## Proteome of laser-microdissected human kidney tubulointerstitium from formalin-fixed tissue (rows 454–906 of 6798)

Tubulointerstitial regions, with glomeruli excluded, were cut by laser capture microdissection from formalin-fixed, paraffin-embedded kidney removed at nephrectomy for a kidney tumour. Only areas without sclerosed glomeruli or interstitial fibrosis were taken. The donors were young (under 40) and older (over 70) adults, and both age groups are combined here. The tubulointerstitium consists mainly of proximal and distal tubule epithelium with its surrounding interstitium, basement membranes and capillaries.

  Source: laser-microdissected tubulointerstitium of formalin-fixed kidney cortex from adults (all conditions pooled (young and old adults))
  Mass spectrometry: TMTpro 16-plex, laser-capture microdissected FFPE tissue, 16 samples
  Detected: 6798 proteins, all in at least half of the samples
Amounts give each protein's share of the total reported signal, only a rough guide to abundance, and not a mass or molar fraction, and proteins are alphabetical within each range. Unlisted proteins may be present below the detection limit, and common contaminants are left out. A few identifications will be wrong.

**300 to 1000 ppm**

| Symbol | Description |
| --- | --- |
| AASS | Alpha-aminoadipic semialdehyde synthase, mitochondrial |
| ABCB1 | ATP-dependent translocase ABCB1 |
| ABCD3 | ATP-binding cassette sub-family D member 3 |
| ABHD10 | Palmitoyl-protein thioesterase ABHD10, mitochondrial |
| ACAD10 | Acyl-CoA dehydrogenase family member 10 |
| ACE | Angiotensin-converting enzyme |
| ACOX1 | Peroxisomal acyl-coenzyme A oxidase 1 |
| ACSS1 | Acetyl-coenzyme A synthetase 2-like, mitochondrial |
| ACSS3 | Acyl-CoA synthetase short-chain family member 3, mitochondrial |
| ADD1 | Alpha-adducin |
| ADD3 | Gamma-adducin |
| AFDN | Afadin |
| AGL | Glycogen debranching enzyme |
| AGXT2 | Alanine--glyoxylate aminotransferase 2, mitochondrial |
| AHCYL1 | S-adenosylhomocysteine hydrolase-like protein 1 |
| AKR1C3 | Aldo-keto reductase family 1 member C3 |
| ALAD | Delta-aminolevulinic acid dehydratase |
| ALDH3A2 | Aldehyde dehydrogenase family 3 member A2 |
| ALDH8A1 | 2-aminomuconic semialdehyde dehydrogenase |
| AMACR | Alpha-methylacyl-CoA racemase |
| ANP32A | Acidic leucine-rich nuclear phosphoprotein 32 family member A |
| ANXA1 | Annexin A1 |
| ANXA11 | Annexin A11 |
| ANXA7 | Annexin A7 |
| AOC3 | Amine oxidase [copper-containing] 3 |
| AP2A1 | AP-2 complex subunit alpha-1 |
| AP2A2 | AP-2 complex subunit alpha-2 |
| AP2B1 | AP-2 complex subunit beta |
| AP3B1 | AP-3 complex subunit beta-1 |
| AP3D1 | AP-3 complex subunit delta-1 |
| APEX1 | DNA repair nuclease/redox regulator APEX1 |
| APOA4 | Apolipoprotein A-IV |
| APOE | Apolipoprotein E |
| APOH | Beta-2-glycoprotein 1 |
| ARF4 | ADP-ribosylation factor 4 |
| ARPC2 | Actin-related protein 2/3 complex subunit 2 |
| ASAH1 | Acid ceramidase |
| ASL | Argininosuccinate lyase |
| ASPN | Asporin |
| ATIC | Bifunctional purine biosynthesis protein ATIC |
| ATP5F1C | ATP synthase F(1) complex subunit gamma, mitochondrial |
| ATP6V1C1 | V-type proton ATPase subunit C 1 |
| ATP6V1E1 | V-type proton ATPase subunit E 1 |
| ATP6V1H | V-type proton ATPase subunit H |
| AUH | Methylglutaconyl-CoA hydratase, mitochondrial |
| AZGP1 | Zinc-alpha-2-glycoprotein |
| BCKDHA | 2-oxoisovalerate dehydrogenase subunit alpha, mitochondrial |
| BDH1 | D-beta-hydroxybutyrate dehydrogenase, mitochondrial |
| BDH2 | Dehydrogenase/reductase SDR family member 6 |
| BLVRB | Flavin reductase (NADPH) |
| CA1 | Carbonic anhydrase 1 |
| CAPN2 | Calpain-2 catalytic subunit |
| CAPNS1 | Calpain small subunit 1 |
| CAPZA2 | F-actin-capping protein subunit alpha-2 |
| CBR4 | 3-oxoacyl-[acyl-carrier-protein] reductase |
| CCT6A | T-complex protein 1 subunit zeta |
| CCT7 | T-complex protein 1 subunit eta |
| CES2 | Cocaine esterase |
| CHCHD3 | MICOS complex subunit MIC19 |
| CKAP4 | Cytoskeleton-associated protein 4 |
| CLU | Clusterin |
| CLYBL | Citramalyl-CoA lyase, mitochondrial |
| CMPK1 | UMP-CMP kinase |
| CNN1 | Calponin-1 |
| CNN3 | Calponin-3 |
| CNP | 2',3'-cyclic-nucleotide 3'-phosphodiesterase |
| COBLL1 | Cordon-bleu protein-like 1 |
| COPB1 | Coatomer subunit beta |
| COPB2 | Coatomer subunit beta' |
| COPG1 | Coatomer subunit gamma-1 |
| COTL1 | Coactosin-like protein |
| COX4I1 | Cytochrome c oxidase subunit 4 isoform 1, mitochondrial |
| COX5A | Cytochrome c oxidase subunit 5A, mitochondrial |
| COX5B | Cytochrome c oxidase subunit 5B, mitochondrial |
| COX6B1 | Cytochrome c oxidase subunit 6B1 |
| CPT1A | Carnitine O-palmitoyltransferase 1, liver isoform |
| CRAT | Carnitine O-acetyltransferase |
| CTNNB1 | Catenin beta-1 |
| CTNND1 | Catenin delta-1 |
| CTSB | Cathepsin B |
| CYB5R1 | NADH-cytochrome b5 reductase 1 |
| CYC1 | Cytochrome c1, heme protein, mitochondrial |
| CYP4A11 | Cytochrome P450 4A11 |
| DARS1 | Aspartate--tRNA ligase, cytoplasmic |
| DARS2 | Aspartate--tRNA ligase, mitochondrial |
| DBI | Acyl-CoA-binding protein |
| DCN | Decorin |
| DDB1 | DNA damage-binding protein 1 |
| DDT/DDTL | D-dopachrome decarboxylase |
| DDX1 | ATP-dependent RNA helicase DDX1 |
| DDX17 | Probable ATP-dependent RNA helicase DDX17 |
| DDX39B | Spliceosome RNA helicase DDX39B |
| DES | Desmin |
| DGLUCY | D-glutamate cyclase, mitochondrial |
| DHRS4 | Dehydrogenase/reductase SDR family member 4 |
| DHTKD1 | 2-oxoadipate dehydrogenase complex component E1 |
| DHX15 | ATP-dependent RNA helicase DHX15 |
| DNM1L | Dynamin-1-like protein |
| DPP3 | Dipeptidyl peptidase 3 |
| DYSF | Dysferlin |
| ECHDC1 | Ethylmalonyl-CoA decarboxylase |
| ECHDC2 | Enoyl-CoA hydratase domain-containing protein 2, mitochondrial |
| ECHDC3 | Enoyl-CoA hydratase domain-containing protein 3, mitochondrial |
| ECI1 | Enoyl-CoA delta isomerase 1, mitochondrial |
| EEF1D | Elongation factor 1-delta |
| EEF1G | Elongation factor 1-gamma |
| EHD2 | EH domain-containing protein 2 |
| EHD4 | EH domain-containing protein 4 |
| EIF3B | Eukaryotic translation initiation factor 3 subunit B |
| EIF4A2 | Eukaryotic initiation factor 4A-II |
| EIF4G1 | Eukaryotic translation initiation factor 4 gamma 1 |
| EPB41L1 | Band 4.1-like protein 1 |
| EPB41L2 | Band 4.1-like protein 2 |
| EPPK1 | Epiplakin |
| ESD | S-formylglutathione hydrolase |
| ETFDH | Electron transfer flavoprotein-ubiquinone oxidoreductase, mitochondrial |
| F9 | Coagulation factor IX |
| FABP3 | Fatty acid-binding protein, heart |
| FAH | Fumarylacetoacetase |
| FAHD1 | Oxaloacetate tautomerase FAHD1, mitochondrial |
| FARP1 | FERM, ARHGEF and pleckstrin domain-containing protein 1 |
| FASN | Fatty acid synthase |
| FECH | Ferrochelatase, mitochondrial |
| FERMT2 | Fermitin family homolog 2 |
| FLNC | Filamin-C |
| FMO1 | Flavin-containing monooxygenase 1 |
| FTL | Ferritin light chain |
| GALM | Galactose mutarotase |
| GARS1 | Glycine--tRNA ligase |
| GCDH | Glutaryl-CoA dehydrogenase, mitochondrial |
| GDA | Guanine deaminase |
| GFM1 | Elongation factor G, mitochondrial |
| GGT1 | Glutathione hydrolase 1 proenzyme |
| GLG1 | Golgi apparatus protein 1 |
| GLOD4 | Glyoxalase domain-containing protein 4 |
| GLYATL1 | Glycine N-acyltransferase-like protein 1 |
| GNAI2 | Guanine nucleotide-binding protein G(i) subunit alpha-2 |
| GNPDA1 | Glucosamine-6-phosphate deaminase 1 |
| GPT | Alanine aminotransferase 1 |
| GSR | Glutathione reductase, mitochondrial |
| GSS | Glutathione synthetase |
| GTF2I | General transcription factor II-I |
| H1-0 | Histone H1.0 |
| H2AC18/H2AC20/H2AC11/… | Histone H2A type 2-A |
| HBD | Hemoglobin subunit delta |
| HDLBP | Vigilin |
| HINT2 | Adenosine 5'-monophosphoramidase HINT2 |
| HNRNPA1 | Heterogeneous nuclear ribonucleoprotein A1 |
| HNRNPC | Heterogeneous nuclear ribonucleoproteins C1/C2 |
| HNRNPD | Heterogeneous nuclear ribonucleoprotein D0 |
| HNRNPH1 | Heterogeneous nuclear ribonucleoprotein H |
| HNRNPL | Heterogeneous nuclear ribonucleoprotein L |
| HOGA1 | 4-hydroxy-2-oxoglutarate aldolase, mitochondrial |
| HSD11B2 | 11-beta-hydroxysteroid dehydrogenase type 2 |
| HSPA12A | Heat shock 70 kDa protein 12A |
| HSPA2 | Heat shock-related 70 kDa protein 2 |
| HSPA4L | Heat shock 70 kDa protein 4L |
| IARS2 | Isoleucine--tRNA ligase, mitochondrial |
| IGF2R | Cation-independent mannose-6-phosphate receptor |
| IGHG3 | Immunoglobulin heavy constant gamma 3 |
| IGHM | Immunoglobulin heavy constant mu |
| IGLL5/IGLC1 | Immunoglobulin lambda-1 light chain |
| ILK | Scaffold protein ILK |
| ILVBL | 2-hydroxyacyl-CoA lyase 2 |
| ITIH1 | Inter-alpha-trypsin inhibitor heavy chain H1 |
| ITIH2 | Inter-alpha-trypsin inhibitor heavy chain H2 |
| KIAA1217 | Sickle tail protein homolog |
| KIF13B | Kinesin-like protein KIF13B |
| KIF5B | Kinesin-1 heavy chain |
| KMO | Kynurenine 3-monooxygenase |
| KNG1 | Kininogen-1 |
| KPNB1 | Importin subunit beta-1 |
| KRT7 | Keratin, type II cytoskeletal 7 |
| L2HGDH | L-2-hydroxyglutarate dehydrogenase, mitochondrial |
| LARS1 | Leucine--tRNA ligase, cytoplasmic |
| LASP1 | LIM and SH3 domain protein 1 |
| LDHD | Probable D-lactate dehydrogenase, mitochondrial |
| LGALS1 | Galectin-1 |
| LMAN1 | Protein ERGIC-53 |
| LMNB1 | Lamin-B1 |
| LMO7 | LIM domain only protein 7 |
| LRBA | Lipopolysaccharide-responsive and beige-like anchor protein |
| LRP1 | Prolow-density lipoprotein receptor-related protein 1 |
| MAOA | Amine oxidase [flavin-containing] A |
| MAPK1 | Mitogen-activated protein kinase 1 |
| MARS1 | Methionine--tRNA ligase, cytoplasmic |
| MAT2A | S-adenosylmethionine synthase isoform type-2 |
| MATN2 | Matrilin-2 |
| MATR3 | Matrin-3 |
| MT-CO2 | Cytochrome c oxidase subunit 2 |
| MTARC2 | Mitochondrial amidoxime reducing component 2 |
| MYOF | Myoferlin |
| NCKAP1 | Nck-associated protein 1 |
| NDRG1 | Protein NDRG1 |
| NDUFA10 | NADH dehydrogenase [ubiquinone] 1 alpha subcomplex subunit 10, mitochondrial |
| NDUFA13 | NADH dehydrogenase [ubiquinone] 1 alpha subcomplex subunit 13 |
| NDUFA9 | NADH dehydrogenase [ubiquinone] 1 alpha subcomplex subunit 9, mitochondrial |
| NDUFB10 | NADH dehydrogenase [ubiquinone] 1 beta subcomplex subunit 10 |
| NDUFV2 | NADH dehydrogenase [ubiquinone] flavoprotein 2, mitochondrial |
| NIPSNAP1 | Protein NipSnap homolog 1 |
| NME2 | Nucleoside diphosphate kinase B |
| NONO | Non-POU domain-containing octamer-binding protein |
| NPC2 | NPC intracellular cholesterol transporter 2 |
| NSF | Vesicle-fusing ATPase |
| OAT | Ornithine aminotransferase, mitochondrial |
| OGN | Mimecan |
| OPA1 | Dynamin-like GTPase OPA1, mitochondrial |
| OPLAH | 5-oxoprolinase |
| PABPC1/PABPC3 | Polyadenylate-binding protein 1 |
| PARP1 | Poly [ADP-ribose] polymerase 1 |
| PCBP1 | Poly(rC)-binding protein 1 |
| PCBP2 | Poly(rC)-binding protein 2 |
| PDLIM5 | PDZ and LIM domain protein 5 |
| PFKM | ATP-dependent 6-phosphofructokinase, muscle type |
| PGLS | 6-phosphogluconolactonase |
| PITRM1 | Presequence protease, mitochondrial |
| PLS1 | Plastin-1 |
| PLXNB2 | Plexin-B2 |
| POR | NADPH--cytochrome P450 reductase |
| PPIB | Peptidyl-prolyl cis-trans isomerase B |
| PPL | Periplakin |
| PPP1CA | Serine/threonine-protein phosphatase PP1-alpha catalytic subunit |
| PPP2R1A | Serine/threonine-protein phosphatase 2A 65 kDa regulatory subunit A alpha isoform |
| PRELP | Prolargin |
| PRODH2 | Hydroxyproline dehydrogenase |
| PSAT1 | Phosphoserine aminotransferase |
| PSMC2 | 26S proteasome regulatory subunit 7 |
| PSMC3 | 26S proteasome regulatory subunit 6A |
| PSMC5 | 26S proteasome regulatory subunit 8 |
| PSMC6 | 26S proteasome regulatory subunit 10B |
| PSME1 | Proteasome activator complex subunit 1 |
| PTBP1 | Polypyrimidine tract-binding protein 1 |
| QDPR | Dihydropteridine reductase |
| RAB11B/RAB11A | Ras-related protein Rab-11B |
| RAB1A | Ras-related protein Rab-1A |
| RAB2A | Ras-related protein Rab-2A |
| RAB7A | Ras-related protein Rab-7a |
| RANBP2 | E3 SUMO-protein ligase RanBP2 |
| RAP1A | Ras-related protein Rap-1A |
| RARS1 | Arginine--tRNA ligase, cytoplasmic |
| RBMX | RNA-binding motif protein, X chromosome |
| RDX | Radixin |
| RNH1 | Ribonuclease inhibitor |
| RNPEP | Aminopeptidase B |
| ROCK1 | Rho-associated protein kinase 1 |
| RPL23 | Large ribosomal subunit protein uL14 |
| RPL3 | Large ribosomal subunit protein uL3 |
| RPL4 | Large ribosomal subunit protein uL4 |
| RPN1 | Dolichyl-diphosphooligosaccharide--protein glycosyltransferase subunit 1 |
| RPS11 | Small ribosomal subunit protein uS17 |
| RPSA | Small ribosomal subunit protein uS2 |
| RTCB | RNA-splicing ligase RtcB homolog |
| SAMM50 | Sorting and assembly machinery component 50 homolog |
| SCIN | Scinderin |
| SCLY | Selenocysteine lyase |
| SDHB | Succinate dehydrogenase [ubiquinone] iron-sulfur subunit, mitochondrial |
| SEC31A | Protein transport protein Sec31A |
| SEPTIN2 | Septin-2 |
| SERPINA3 | Alpha-1-antichymotrypsin |
| SERPINB6 | Serpin B6 |
| SF3B2 | Splicing factor 3B subunit 2 |
| SFXN1 | Sideroflexin-1 |
| SFXN2 | Sideroflexin-2 |
| SLC25A11 | Mitochondrial 2-oxoglutarate/malate carrier protein |
| SLC3A1 | Amino acid transporter heavy chain SLC3A1 |
| SLC4A1 | Band 3 anion transport protein |
| SMC1A | Structural maintenance of chromosomes protein 1A |
| SMC3 | Structural maintenance of chromosomes protein 3 |
| SNX2 | Sorting nexin-2 |
| SNX5 | Sorting nexin-5 |
| SORBS1 | Sorbin and SH3 domain-containing protein 1 |
| SPAG9 | C-Jun-amino-terminal kinase-interacting protein 4 |
| SPTA1 | Spectrin alpha chain, erythrocytic 1 |
| SPTB | Spectrin beta chain, erythrocytic |
| SQOR | Sulfide:quinone oxidoreductase, mitochondrial |
| SRSF1 | Serine/arginine-rich splicing factor 1 |
| ST13/ST13P5/ST13P4 | Hsc70-interacting protein |
| STIP1 | Stress-induced-phosphoprotein 1 |
| TGM2 | Protein-glutamine gamma-glutamyltransferase 2 |
| THBS1 | Thrombospondin-1 |
| TJP1 | Tight junction protein 1 |
| TJP2 | Tight junction protein 2 |
| TOMM70 | Mitochondrial import receptor subunit TOM70 |
| TPM4 | Tropomyosin alpha-4 chain |
| TRIM28 | Transcription intermediary factor 1-beta |
| TTC38 | Tetratricopeptide repeat protein 38 |
| TTR | Transthyretin |
| TUBA1C | Tubulin alpha-1C chain |
| TUBB | Tubulin beta chain |
| UBR4 | E3 ubiquitin-protein ligase UBR4 |
| UGGT1 | UDP-glucose:glycoprotein glucosyltransferase 1 |
| UGT1A6 | UDP-glucuronosyltransferase 1A6 |
| UMOD | Uromodulin |
| UPF1 | Regulator of nonsense transcripts 1 |
| UQCRB | Cytochrome b-c1 complex subunit 7 |
| UQCRFS1/UQCRFS1P1 | Cytochrome b-c1 complex subunit Rieske, mitochondrial |
| USO1 | General vesicular transport factor p115 |
| USP5 | Ubiquitin carboxyl-terminal hydrolase 5 |
| USP9X | Ubiquitin carboxyl-terminal hydrolase 9X |
| VARS1 | Valine--tRNA ligase |
| VAT1 | Synaptic vesicle membrane protein VAT-1 homolog |
| VPS13C | Intermembrane lipid transfer protein VPS13C |
| VPS35 | Vacuolar protein sorting-associated protein 35 |
| VTN | Vitronectin |
| WASHC2A | WASH complex subunit 2A |
| XPNPEP2 | Xaa-Pro aminopeptidase 2 |
| YWHAG | 14-3-3 protein gamma |

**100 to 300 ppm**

| Gene | Name |
| --- | --- |
| ABHD14B | Putative protein-lysine deacylase ABHD14B |
| ACAD11 | Acyl-CoA dehydrogenase family member 11 |
| ACAD8 | Isobutyryl-CoA dehydrogenase, mitochondrial |
| ACAD9 | Complex I assembly factor ACAD9, mitochondrial |
| ACOT13 | Acyl-coenzyme A thioesterase 13 |
| ACOX2 | Peroxisomal acyl-coenzyme A oxidase 2 |
| ACTR2 | Actin-related protein 2 |
| ADH6 | Alcohol dehydrogenase 6 |
| AHSG | Alpha-2-HS-glycoprotein |
| AKAP9 | A-kinase anchor protein 9 |
| ARCN1 | Coatomer subunit delta |
| ARF3/ARF1 | ADP-ribosylation factor 3 |
| ARHGDIA | Rho GDP-dissociation inhibitor 1 |
| ATP5PB | ATP synthase peripheral stalk subunit b, mitochondrial |
| ATP5PF | ATP synthase peripheral stalk subunit F6, mitochondrial |
| ATP6V1D | V-type proton ATPase subunit D |
| C7 | Complement component C7 |
| CAPG | Macrophage-capping protein |
| CAPZB | F-actin-capping protein subunit beta |
| CAST | Calpastatin |
| CCAR2 | Cell cycle and apoptosis regulator protein 2 |
| CDC42 | Cell division control protein 42 homolog |
| CDC42BPB | Serine/threonine-protein kinase MRCK beta |
| CDH2 | Cadherin-2 |
| CGN | Cingulin |
| CLIP1 | CAP-Gly domain-containing linker protein 1 |
| COMT | Catechol O-methyltransferase |
| CPNE3 | Copine-3 |
| CROCC | Rootletin |
| CTSA | Lysosomal protective protein |
| CTSC | Dipeptidyl peptidase 1 |
| CTTN | Src substrate cortactin |
| CYB5A | Cytochrome b5 |
| CYCS | Cytochrome c |
| DCTN2 | Dynactin subunit 2 |
| DDX3X | ATP-dependent RNA helicase DDX3X |
| DDX46 | Probable ATP-dependent RNA helicase DDX46 |
| DNAJC13 | DnaJ homolog subfamily C member 13 |
| EIF5A/EIF5AL1 | Eukaryotic translation initiation factor 5A-1 |
| EPHX1 | Epoxide hydrolase 1 |
| EPS15L1 | Epidermal growth factor receptor substrate 15-like 1 |
| ERP29 | Endoplasmic reticulum resident protein 29 |
| EVPL | Envoplakin |
| FKBP4 | Peptidyl-prolyl cis-trans isomerase FKBP4 |
| FN3K | Fructosamine-3-kinase |
| FRAS1 | Extracellular matrix organizing protein FRAS1 |
| FUBP1 | Far upstream element-binding protein 1 |
| G6PD | Glucose-6-phosphate 1-dehydrogenase |
| GAA | Lysosomal alpha-glucosidase |
| GALE | UDP-glucose 4-epimerase |
| GDI1 | Rab GDP dissociation inhibitor alpha |
| GET3 | ATPase GET3 |
| GFPT1 | Glutamine--fructose-6-phosphate aminotransferase [isomerizing] 1 |
| GGT5 | Glutathione hydrolase 5 proenzyme |
| GLB1 | Beta-galactosidase |
| GLO1 | Lactoylglutathione lyase |
| GNB1 | Guanine nucleotide-binding protein G(I)/G(S)/G(T) subunit beta-1 |
| H2BC21/H2BC11 | Histone H2B type 2-E |
| H3-7 | Histone H3-7 |
| HAAO | 3-hydroxyanthranilate 3,4-dioxygenase |
| HIP1R | Huntingtin-interacting protein 1-related protein |
| HLA-A | HLA class I histocompatibility antigen, A alpha chain |
| HMGB1/HMGB1P1 | High mobility group protein B1 |
| HMGCS2 | Hydroxymethylglutaryl-CoA synthase, mitochondrial |
| HNRNPA3 | Heterogeneous nuclear ribonucleoprotein A3 |
| HP1BP3 | Heterochromatin protein 1-binding protein 3 |
| HRG | Histidine-rich glycoprotein |
| IARS1 | Isoleucine--tRNA ligase, cytoplasmic |
| IGHG4 | Immunoglobulin heavy constant gamma 4 |
| IGLC3/IGLC2 | Immunoglobulin lambda constant 3 |
| ILF2 | Interleukin enhancer-binding factor 2 |
| ISOC2 | Isochorismatase domain-containing protein 2 |
| ITGA6 | Integrin alpha-6 |
| ITPR2 | Inositol 1,4,5-trisphosphate-gated calcium channel ITPR2 |
| KARS1 | Lysine--tRNA ligase |
| KHSRP | Far upstream element-binding protein 2 |
| LAD1 | Ladinin-1 |
| LAMA1 | Laminin subunit alpha-1 |
| LPP | Lipoma-preferred partner |
| MACROH2A1 | Core histone macro-H2A.1 |
| MECP2 | Methyl-CpG-binding protein 2 |
| MIF | Macrophage migration inhibitory factor |
| MLYCD | Malonyl-CoA decarboxylase, mitochondrial |
| MYO18A | Unconventional myosin-XVIIIa |
| MYO1D | Unconventional myosin-Id |
| NAPA | Alpha-soluble NSF attachment protein |
| NAT8 | N-acetyltransferase 8 |
| NDUFA4 | Cytochrome c oxidase subunit NDUFA4 |
| NDUFA5 | NADH dehydrogenase [ubiquinone] 1 alpha subcomplex subunit 5 |
| OSBP | Oxysterol-binding protein 1 |
| PA2G4 | Proliferation-associated protein 2G4 |
| PALLD | Palladin |
| PCYOX1 | Prenylcysteine oxidase 1 |
| PDHX | Pyruvate dehydrogenase protein X component, mitochondrial |
| PDLIM2 | PDZ and LIM domain protein 2 |
| PDPR | Pyruvate dehydrogenase phosphatase regulatory subunit, mitochondrial |
| PGRMC1 | Membrane-associated progesterone receptor component 1 |
| PIGR | Polymeric immunoglobulin receptor |
| PKP4 | Plakophilin-4 |
| PLCG2 | 1-phosphatidylinositol 4,5-bisphosphate phosphodiesterase gamma-2 |
| PPP1R12A | Protein phosphatase 1 regulatory subunit 12A |
| PPP1R7 | Protein phosphatase 1 regulatory subunit 7 |
| PRKAR2A | cAMP-dependent protein kinase type II-alpha regulatory subunit |
| PRKCSH | Glucosidase 2 subunit beta |
| PSMC1 | 26S proteasome regulatory subunit 4 |
| PSMC4 | 26S proteasome regulatory subunit 6B |
| PSMD1 | 26S proteasome non-ATPase regulatory subunit 1 |
| PSMD2 | 26S proteasome non-ATPase regulatory subunit 2 |
| PSMD3 | 26S proteasome non-ATPase regulatory subunit 3 |
| PTGES2 | Prostaglandin E synthase 2 |
| QPRT | Nicotinate-nucleotide pyrophosphorylase [carboxylating] |
| RAB11FIP5 | Rab11 family-interacting protein 5 |
| RAB5C | Ras-related protein Rab-5C |
| RAI14 | Ankycorbin |
| RHOC | Rho-related GTP-binding protein RhoC |
| RPL5 | Large ribosomal subunit protein uL18 |
| RPL6 | Large ribosomal subunit protein eL6 |
| RPL9 | Large ribosomal subunit protein uL6 |
| RPLP0 | Large ribosomal subunit protein uL10 |
| RPS2 | Small ribosomal subunit protein uS5 |
| RPS4X | Small ribosomal subunit protein eS4, X isoform |
| RTN4 | Reticulon-4 |
| RUVBL2 | RuvB-like 2 |
| SEPTIN7 | Septin-7 |
| SEPTIN9 | Septin-9 |
| SERBP1 | SERPINE1 mRNA-binding protein 1 |
| SERPINB1 | Leukocyte elastase inhibitor |
| SF3B1 | Splicing factor 3B subunit 1 |
| SH3BGRL | Adapter SH3BGRL |
| SKIC3 | Superkiller complex protein 3 |
| SLC25A6 | ADP/ATP translocase 3 |
| SLK | STE20-like serine/threonine-protein kinase |
| SRRT | Serrate RNA effector molecule homolog |
| SSB | Lupus La protein |
| STX7 | Syntaxin-7 |
| SUB1 | Activated RNA polymerase II transcriptional coactivator p15 |
| SUOX | Sulfite oxidase, mitochondrial |
| SYNCRIP | Heterogeneous nuclear ribonucleoprotein Q |
| THNSL1 | Threonine synthase-like 1 |
| TMOD3 | Tropomodulin-3 |
| TMT1A | Thiol S-methyltransferase TMT1A |
| UFL1 | E3 UFM1-protein ligase 1 |
| USP7 | Ubiquitin carboxyl-terminal hydrolase 7 |
| XPO1 | Exportin-1 |
| YWHAB | 14-3-3 protein beta/alpha |
| YWHAQ | 14-3-3 protein theta |